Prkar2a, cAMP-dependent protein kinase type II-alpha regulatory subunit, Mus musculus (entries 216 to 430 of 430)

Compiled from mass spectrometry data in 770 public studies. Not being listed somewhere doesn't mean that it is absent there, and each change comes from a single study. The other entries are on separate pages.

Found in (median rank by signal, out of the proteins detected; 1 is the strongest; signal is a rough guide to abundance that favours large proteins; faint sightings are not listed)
- C2C12 cells	no. 2200 of 6100 (2 studies, 770 to 3600)
- peritoneal macrophages	no. 2300 of 6800 (1 study)
- C2C12 myotubes	no. 1700 of 3700 (4 studies, 1100 to 2000)
- CD8+ T cells	no. 2300 of 6600 (13 studies, middle half 2000 to 2500)
- AML12 cells	no. 1800 of 3900 (2 studies, 1700 to 1900)
- natural killer cells	no. 1900 of 4600 (1 study)
- forebrain excitatory neurons	no. 2000 of 4700 (1 study)
- 1-cell embryo	no. 1400 of 2500 (1 study)
- lymph node T cells	no. 2400 of 7000 (1 study)
- dorsal root ganglion macrophages	no. 1200 of 1900 (1 study)
- monocytic MDSCs	no. 1300 of 1900 (1 study)
- osteoclasts	no. 1700 of 3400 (1 study)
- B16-F10 cells	no. 2500 of 7400 (1 study)
- kidney (Mus musculus with Mouse kidney parvovirus)	no. 1300 of 2100 (1 study)
- bEnd.3 cells	no. 2200 of 5300 (2 studies, 1400 to 2900)
- 2-cell embryo	no. 1400 of 2200 (1 study)
- pulmonary artery smooth muscle cells	no. 1400 of 2200 (1 study)
- primary myoblasts	no. 2100 of 5000 (2 studies, 1600 to 2600)
- Hoxb8-derived neutrophils	no. 1900 of 3900 (1 study)
- MEF cells	no. 2200 of 5100 (1 study)
- activated CD4+ T cells	no. 2100 of 4800 (1 study)
- skin fibroblasts	no. 2200 of 5400 (1 study)
- renal proximal tubule cells	no. 1400 of 2000 (1 study)
- γδT17 cells	no. 2400 of 6100 (1 study)
- granulosa cells	no. 1700 of 3200 (1 study)
- T cells	no. 2500 of 6800 (2 studies, 2500 to 2600)
- T-cell blasts	no. 2000 of 4100 (1 study)
- mammary tumor cells	no. 1600 of 2700 (1 study)
- MPC3 cells	no. 1600 of 2500 (1 study)
- CD4+ T cells	no. 2700 of 7100 (7 studies, 1500 to 4200)
- RAW264.7 cells	no. 2200 of 5100 (4 studies, 1600 to 3000)
- bone marrow	no. 2800 of 7600 (2 studies, 1300 to 4300)
- embryonic stem cells	no. 2300 of 5000 (23 studies, middle half 2000 to 2600)
- cardiac outflow tract	no. 2600 of 6200 (1 study)
- J774A.1 cells	no. 2500 of 5900 (1 study)
- naive CD4+ T cells	no. 2200 of 4500 (1 study)
- Hoxb8-derived macrophages	no. 2200 of 4300 (1 study)
- splenic red pulp macrophages	no. 2700 of 6400 (1 study)
- 8-cell embryo	no. 2100 of 3900 (2 studies, 1100 to 3100)
- lung neutrophils	no. 2100 of 4000 (2 studies, 1600 to 2700)
- cytotoxic T cells	no. 2800 of 6600 (5 studies, 2200 to 3000)
- superior mesenteric artery	no. 1700 of 2400 (1 study)
- mammary xenograft tumor (Homo sapiens with Mus musculus)	no. 3200 of 8100 (1 study)
- blood progenitor cells	no. 3200 of 8300 (1 study)
- 4-cell embryo	no. 2100 of 3600 (2 studies, 1200 to 3000)
- 3T3-L1 adipocytes	no. 1900 of 3000 (1 study)
- peritoneal exudate cells	no. 2500 of 4700 (1 study)
- spinal cord stem cell cultures	no. 2500 of 4900 (1 study)
- BMA3.1A7 cells	no. 2700 of 5500 (1 study)
- cancer-associated fibroblasts	no. 2700 of 5500 (1 study)
- lens	no. 2000 of 3200 (1 study)
- immortalized bone marrow-derived macrophages	no. 2800 of 5700 (2 studies, 2600 to 3000)
- bone marrow neutrophils	no. 2400 of 4000 (3 studies, 2300 to 2600)
- Hepa 1-6 cells	no. 3000 of 6100 (2 studies)
- Ba/F3 cells	no. 2800 of 5300 (2 studies, 2600 to 3100)
- GT1-7 cells	no. 2500 of 4200 (1 study)
- morula	no. 2600 of 4300 (2 studies, 1900 to 3300)
- Th2 cells	no. 3300 of 7200 (2 studies, 2400 to 4200)
- thymus	no. 3500 of 7900 (2 studies, 3100 to 3900)
- B cells	no. 3000 of 5500 (2 studies, 2000 to 4000)
- naive CD8+ T cells	no. 2900 of 4700 (2 studies, 2500 to 3200)
- pluripotent stem cells	no. 3500 of 7000 (1 study)
- hippocampal graft (Homo sapiens with Mus musculus)	no. 3700 of 7600 (1 study)
- preosteoclasts	no. 3200 of 5600 (1 study)
- marginal zone B cells	no. 3000 of 4900 (1 study)
- splenic marginal zone B cells	no. 3000 of 4900 (1 study)
- blood myeloid cells	no. 3300 of 6000 (1 study)
- Neuro-2a cells	no. 3700 of 7200 (2 studies, 3200 to 4100)
- reprogrammed hepatocytes	no. 2700 of 3800 (1 study)
- preMegE bone marrow progenitors	no. 2900 of 4200 (1 study)
- late 2-cell embryo	no. 3300 of 5200 (2 studies, 3100 to 3400)
- Hoxb8 progenitor cells	no. 3100 of 4800 (1 study)
- head	no. 3500 of 5800 (1 study)
- MII oocytes	no. 3400 of 5200 (3 studies, 980 to 3400)
- embryo	no. 3500 of 5400 (2 studies, 3200 to 3900)
- leukemia stem cells	no. 3800 of 6100 (2 studies, 1700 to 5900)
- spermatogonia	no. 4000 of 5900 (2 studies, 3100 to 4900)
- bone marrow inflammatory monocytes	no. 4600 of 6700 (1 study)

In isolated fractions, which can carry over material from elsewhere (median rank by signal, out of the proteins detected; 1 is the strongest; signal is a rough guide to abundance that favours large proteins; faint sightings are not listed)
- striatum, synaptosomes	no. 92 of 7800 (1 study)
- striatum, crude synaptosomes	no. 77 of 830 (1 study)
- retina outer nuclear layer, outer nuclear layer	no. 160 of 3200 (1 study)
- retina photoreceptor segments, photoreceptor segments	no. 160 of 3000 (1 study)
- lung, nuclear extract	no. 400 of 7400 (1 study)
- brain microvessels, microvascular fragments	no. 480 of 9100 (1 study)
- brain, synaptoneurosomes	no. 340 of 4300 (1 study)
- cortical neuron neurites, neurites	no. 400 of 4500 (1 study)
- lung, soluble fraction	no. 270 of 1900 (1 study)
- heart left ventricle, soluble fraction	no. 380 of 3800 (1 study)
- skeletal muscle, cytosol	no. 260 of 1500 (1 study)
- inferior colliculus, synaptosome-enriched P2 fraction	no. 480 of 4700 (1 study)
- striatum, extracellular vesicles	no. 210 of 790 (1 study)
- gastrocnemius muscle, soluble fraction	no. 520 of 4300 (1 study)
- cerebral cortex, synaptoneurosomes	no. 600 of 5500 (2 studies, 570 to 630)
- skeletal muscle, soluble fraction	no. 450 of 3100 (1 study)
- brain, synaptic vesicles	no. 460 of 3100 (1 study)
- cortical neuron soma, soma	no. 660 of 5800 (1 study)
- retina, membranes	no. 560 of 4200 (1 study)
- cerebral cortex, synaptosomes	no. 700 of 6400 (2 studies, 640 to 760)
- lung, insoluble fraction	no. 390 of 2000 (1 study)
- heart, membranes	no. 630 of 4900 (1 study)
- intestinal organoids, mitochondria	no. 470 of 2700 (1 study)
- liver, post-nuclear supernatant	no. 560 of 3800 (1 study)
- hippocampus, cytosol	no. 820 of 7800 (1 study)
- cerebellum, synaptic membranes	no. 520 of 3000 (1 study)
- cerebral cortex, cytosol	no. 860 of 8200 (1 study)
- dental epithelium, nucleus	no. 440 of 2000 (1 study)
- lung, extracellular vesicles	no. 600 of 3600 (1 study)
- hippocampus, synaptic membranes	no. 550 of 2900 (1 study)
- brain, synaptosomes	no. 460 of 1800 (1 study)
- striatum synaptosomes, synaptosomes	no. 610 of 2500 (1 study)
- hippocampus, synaptosomes	no. 850 of 4800 (5 studies, 520 to 880)
- prefrontal cortex, synaptic membranes	no. 680 of 3100 (1 study)
- brain, mitochondria	no. 650 of 2700 (2 studies, 550 to 740)
- hippocampus, FACS-sorted mossy fiber synaptosomes	no. 620 of 2400 (1 study)
- forebrain, integral membranes	no. 580 of 1900 (1 study)
- heart, decellularized extracellular matrix	no. 680 of 2600 (1 study)
- embryonic fibroblasts, membranes	no. 840 of 3700 (1 study)
- lung, integral membranes	no. 650 of 2200 (1 study)
- brain, extracellular vesicles	no. 760 of 2900 (2 studies, 440 to 1100)
- liver, cytoplasm	no. 1100 of 6600 (1 study)
- kidney, nuclear extract	no. 1200 of 7200 (1 study)
- synaptosomes	no. 780 of 3000 (1 study)
- brain and spinal cord, myelin	no. 970 of 4400 (1 study)
- brain, membranes	no. 920 of 3900 (3 studies, 600 to 930)
- MH-S cells, extracellular vesicles	no. 980 of 4300 (1 study)
- frontal cortex, synaptosomes	no. 800 of 2800 (1 study)
- liver, nuclear extract	no. 1300 of 6500 (1 study)
- bone marrow, membranes	no. 1900 of 8900 (1 study)
- embryonic stem cells, nucleus	no. 1900 of 6700 (1 study)

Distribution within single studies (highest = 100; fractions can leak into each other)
- left ventricle 100, right ventricle 91, right atrium 36, left atrium 34
- podocytes 100, glomerular endothelial cells 53, mesangial cells 47
- brain 100, liver 58, kidney 50
- lung 100, kidney 26, spleen 13
- brain 100, liver 61, kidney 53
- lung 100, skeletal muscle 72, brain 65, large intestine 44, down to bone marrow 13
- dorsal spinal cord 100, sciatic nerve 58, dorsal root ganglion 47, paw skin 32
- rod photoreceptors 100, cone photoreceptors 75, retina 20
- fractions of 4T1 cells: large extracellular vesicles 100, 2800 g pellet 77, small extracellular vesicles 68, blebbisomes 50, down to motile vesicles 16

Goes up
- primary B cells from mouse lymph nodes, activated in culture | LPS + IL-4 stimulation vs naive | 2.9x (n=3)
- B cells purified from lymph nodes of adult C57BL/6 mice | anti-IgM (40 h) vs naive | 1.9x (n=3)
- B cells purified from lymph nodes of adult C57BL/6 mice | anti-IgM + anti-CD40 (40 h) vs naive | 2.5x (n=3)
- B cells purified from lymph nodes of adult C57BL/6 mice | anti-IgM + anti-CD40 + IL-4 (40 h) vs naive | 1.9x (n=3)
- brown adipose tissue of mice | 12 weeks high-fat diet vs chow diet, in wild type | 1.7x (n=4)
- mouse embryonic stem cell-derived gastruloids | 120 h vs 0 h | 2x (n=3)
- neutrophils differentiated from mouse Hoxb8 cells for 4 days vs mouse Hoxb8 cell-derived progenitors, before differentiation | day 4 neutrophils vs day 0 progenitors, control cells | 2.6x (n=3)
- mini-gut organoids grown from mouse Lgr5+ intestinal stem cells in Matrigel | differentiated enterocyte-like state (Wnt inhibition with IWP-2) vs crypt-like state (Wnt stimulation with CHIR99021) | 1.6x (n=3)
- mini-gut organoids grown in Matrigel from mouse Lgr5+ intestinal stem cells | differentiated (Wnt inhibition, IWP-2) vs crypt-like (Wnt stimulation, CHIR99021) | 1.6x (n=3)
- cultured mouse keratinocytes co-cultured with dermal fibroblasts | Foxn1 overexpression vs GFP control, both in normoxia | 3.3x
- cultured mouse keratinocytes co-cultured with dermal fibroblasts | Foxn1 overexpression vs GFP control, both in hypoxia | 2.8x
- kidney of C57BL/6J mice | 4 weeks vs 1 week of age | 1.6x (n=10)
- oocyte-like cells (mini-oocytes) induced in culture from mouse embryonic stem cells vs fully grown oocytes collected from ovaries of mice | 4F mini-oocytes (day 21) vs in vivo fully grown oocytes | 2x (n=3)
- oocyte-like cells (mini-oocytes) induced in culture from mouse embryonic stem cells vs fully grown oocytes collected from ovaries of mice | 8F mini-oocytes (day 21) vs in vivo fully grown oocytes | 1.7x (n=3)
- primary hepatocytes isolated from liver of adult male C57BL/6NTac mice and 2D-cultured vs liver of adult male C57BL/6NTac mice | 24 h 2D culture of primary hepatocytes vs whole liver | 1.6x (n=8)
- primary myoblasts isolated from mouse gastrocnemius muscle and expanded in culture | ERK inhibitor (24 h) vs DMSO | 2.3x (n=3)
- sorted male germ cells from mouse testis | early pachytene vs zygotene spermatocytes | 4.8x (n=3)

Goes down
- primary B cells from mouse lymph nodes | activated vs naive | 1.9x (n=3)
- EpCAM+ colonic epithelial cells sorted from distal colon of C57BL/6 mice | wild-type C. rodentium-attached cells (6 dpi) vs uninfected | 1.8x (n=3)
- EpCAM+ colonic epithelial cells sorted from distal colon of C57BL/6 mice | CRM12 C. rodentium-attached cells (6 dpi) vs uninfected | 1.7x (n=3)
- mouse embryonic stem cells (E14TG2a) differentiated towards epiblast-like cells | 48 h of epiblast-like cell induction vs untreated | 1.6x (n=4)
- mouse E14Tg2a embryonic stem cells | serum/LIF steady state vs 2iL ground state | 2x (n=3)
- mouse E14Tg2a embryonic stem cells | epiblast-like stem cells (72 h) vs 2iL ground state | 1.9x (n=3)
- mouse E14Tg2a embryonic stem cells | 2iL to serum/LIF for 7 days vs 2iL | 1.7x (n=3)
- epiblast-like cells differentiated for 48 h from mouse J1 embryonic stem cells vs naive mouse J1 embryonic stem cells cultured in 2i/LIF | epiblast-like cells (48 h differentiation) vs naive embryonic stem cells, both wild type | 1.8x (n=3)
- gastrocnemius muscle of adult male mice | COX10 knockout vs wild type | 2x (n=3)
- mouse embryonic stem cell-derived gastruloids | 48 h vs 0 h | 1.6x (n=3)
- mouse embryonic stem cell-derived gastruloids | 72 h vs 0 h | 2.2x (n=3)
- hearts of 26-day-old Bud23 fl/fl mice | Bud23 knockout (Mck-Cre) vs Cre-negative littermate control | 1.6x (n=3)
- heart tissue of mice | heterozygous Chchd10 mutant knock-in vs wild type | 1.4x (n=4)
- heart tissue of mice | Barth syndrome model vs wild type, both given solvent | 2.5x (n=3)
- conditioned medium (secretome) of cultured wild-type mouse hepatocytes | TGFB1 vs untreated, in wild-type hepatocytes | quantified only in WT control (n=4)
- intestinal epithelial cells isolated from the colon of mice | wild-type Citrobacter rodentium infection vs uninfected | 1.4x (n=2)
- liver of C57BL/6N-background mice | Apc/Smad4 intestinal cancer cachexia vs wild-type littermates, females | 1.3x (n=2)
- liver of C57BL/6N-background mice | Apc/Smad4 intestinal cancer cachexia vs wild-type littermates, males | 1.4x (n=2)
- lung tissue of mice | bleomycin vs saline, in Vcan heterozygous mice | 2.4x (n=3)
- lung of adult C57BL/6J mice | bleomycin (21 days) vs PBS, in wild type | 1.5x (n=3)
- oocytes isolated from mouse ovaries | postnatal day 15 vs day 10 | 1.5x (n=6)
- retinas of young adult C57BL/6J mice raised in the dark until P28 then in cyclic light | rd10 retinal degeneration vs wild type | 1.8x (n=6)
- right ventricle of mice | Pkp2 conditional knockout vs control | 1.3x (n=5)
- sorted male germ cells from mouse testis | early diplotene vs late pachytene spermatocytes | 3.1x (n=3)
- testis of 11-month-old male mice | human aromatase overexpression (AROM+) vs wild type | 1.6x (n=3)
- testes of adult mice | Mov10l1 conditional knockout vs littermate control | 6.6x (n=5)
- in vitro polarised CD4+ T cells from spleen and lymph nodes of mice | HDAC1 knockout vs wild type, under classical Th2 polarisation | 1.8x (n=4)
- in vitro polarised CD4+ T cells from spleen and lymph nodes of mice | HDAC1 knockout vs wild type, under pathogenic Th2 polarisation | 1.7x (n=3)

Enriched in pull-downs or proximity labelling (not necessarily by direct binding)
- immunoprecipitates from E11.5 mouse embryos | IFT140 pull-down vs GFP control pull-down, in wild-type embryos | 2.1x (n=6)
- anti-FLAG pull-downs from Eif4a2-knockout mouse embryonic stem cells | FLAG-Eif4a2 isoform 1 pull-down vs empty FLAG vector | quantified only in Eif4a2 iso1 (n=3)
- anti-KLF5 and control IgG immunoprecipitations from mouse E14 embryonic stem cells | KLF5 antibody pull-down vs IgG control | 38x (n=3)
- anti-KLF5 and control IgG immunoprecipitations from mouse trophoblast stem cells | KLF5 antibody pull-down vs IgG control | quantified only in TSC KLF5 (n=3)

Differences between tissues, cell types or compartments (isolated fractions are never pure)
- extracellular vesicles from mouse 4T1 breast cancer cells | MoVes vs small EVs | 3.4x lower (n=3)
- extracellular vesicles from mouse 4T1 breast cancer cells | MoVes vs large EVs | 6.4x lower (n=3)
- Mus musculus | GFP-positive interneurons vs GFP-negative cells, both from sham mice | 2.4x lower (n=6)
- Mus musculus | GFP-positive interneurons vs GFP-negative cells, both sham | 2x lower (n=6)
- Mus musculus | dorsal spinal cord vs dorsal root ganglia | 2.2x higher (n=6)
- FACS-sorted cells from mouse embryonic stem cell-derived gastruloids | BFP-positive vs reporter-negative cells | 2.6x lower (n=3)
- FACS-sorted cells from mouse embryonic stem cell-derived gastruloids | RFP-positive vs reporter-negative cells | 2.1x lower (n=3)
- Mus musculus | kidney vs brain | 2x lower (n=2)
- Mus musculus | kidney vs brain | 1.9x lower (n=2)
- heart tissue of mice | left atrium vs left ventricle | 2.6x lower (n=3)
- Mus musculus | liver vs brain | 1.7x lower (n=2)
- Mus musculus | liver vs brain | 1.6x lower (n=2)
- Mus musculus | lung vs kidney | 2.7x higher (n=3)
- Mus musculus membranes | lung vs liver | 13x higher (n=3)
- Mus musculus nuclear extract | lung vs liver, ZT7 | 4.7x higher (n=3)
- Mus musculus nuclear extract | lung vs liver, ZT10 | 3x higher (n=3)
- Mus musculus | pDC vs cDC1 | 2.4x lower (n=4)
- Mus musculus | pDC vs cDC2 | 1.7x lower (n=4)
- Mus musculus | podocytes vs endothelial cells | 1.9x higher (n=5)
- heart tissue of mice | right atrium vs right ventricle | 2.4x lower (n=3)
- soleus muscle of mice, dissected into parts | tendon vs muscle-tendon junction | 1.8x lower (n=4)

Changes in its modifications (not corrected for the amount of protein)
- S96 phosphorylation (P12367): mouse 3T3-L1 adipocytes differentiated in culture | dexamethasone vs untreated, both insulin-stimulated | 2x higher (n=4)
- S96 phosphorylation (P12367): mouse 3T3-L1 adipocytes differentiated in culture | dexamethasone vs untreated, both unstimulated | 1.7x higher (n=4)
- S96 phosphorylation (P12367): mouse Ba/F3 pro-B cells expressing JAK2 | ruxolitinib and EPO vs EPO alone, wild-type JAK2 | quantified only in WT EPO (n=4)
- S96 phosphorylation (P12367): mouse embryonic stem cells (E14TG2a) differentiated towards epiblast-like cells | 72 h of epiblast-like cell induction vs untreated | 2x lower (n=4)
- S96 phosphorylation (P12367): liver of mice | long-acting glucagon analogue vs vehicle, chow diet | 1.6x lower (n=4)
- S96 phosphorylation (P12367): quiescent primary lung fibroblasts from mice, grown to confluence in culture | 32 °C vs 37 °C, both in 350 mOsm/l medium | 1.6x lower (n=2)
- S96 phosphorylation (P12367): mouse NMuMG mammary epithelial cells stably expressing the indicated construct | Fgfr2 lacking exon 18 overexpression vs GFP | 1.5x lower (n=4)